**Dissolved organic matter in coastal seawater from Kāneʻohe Bay, Hawaii**

Seawater was collected across Kāneʻohe Bay on the windward coast of Oʻahu in December 2016. Dissolved organic matter was concentrated by solid-phase extraction on PPL, a styrene-divinylbenzene resin that retains moderately polar to nonpolar organics. The extracts were analysed by untargeted LC-MS/MS in positive ion mode, and compounds were named by matching fragment spectra against public spectral libraries.

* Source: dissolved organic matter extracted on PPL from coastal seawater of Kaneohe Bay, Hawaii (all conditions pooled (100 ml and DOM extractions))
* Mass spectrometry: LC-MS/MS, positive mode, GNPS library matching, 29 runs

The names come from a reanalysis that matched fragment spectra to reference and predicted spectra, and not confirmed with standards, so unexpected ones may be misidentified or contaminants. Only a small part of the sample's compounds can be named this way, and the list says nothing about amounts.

* DEET | seen in 24 of 29 runs
* Dexpanthenol | seen in 21 of 29 runs
* Loliolide | seen in 21 of 29 runs
* Dihydroactinidiolide | seen in 4 of 29 runs
* Lumichrome | seen in 4 of 29 runs
* 1,4a-Dimethyl-9-oxo-7-propan-2-yl-3,4,10,10a-tetrahydro-2H-phenanthrene-1-carboxylic acid | seen in 2 of 29 runs
* Cholic acid | seen in 2 of 29 runs
* Ethyl 3-(N-butylacetamido)propionate | seen in 2 of 29 runs
* Icaridin | seen in 2 of 29 runs
* Irgarol | seen in 2 of 29 runs

Natural marine compounds appear alongside human-derived ones. Loliolide and dihydroactinidiolide are breakdown products of algal carotenoids, and lumichrome is a photodegradation product of riboflavin. Insect repellents (DEET, icaridin and ethyl 3-(N-butylacetamido)propionate, sold as IR3535) and the antifouling biocide irgarol point to inputs from people and boats; all names are tentative library matches and cover only a small part of the dissolved organic pool.